BPIFB3 – BPI fold-containing family B member 3 in Homo sapiens

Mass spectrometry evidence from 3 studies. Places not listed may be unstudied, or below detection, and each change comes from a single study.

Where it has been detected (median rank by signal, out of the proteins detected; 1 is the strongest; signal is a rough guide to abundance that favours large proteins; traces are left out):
  olfactory mucosa [no. 730 of 3300 (1 study)]
  nasal mucosa [no. 1900 of 4000 (1 study)]

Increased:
  extracellular vesicles isolated from human amniotic fluid | term vs second trimester gestation | 14x (n=6)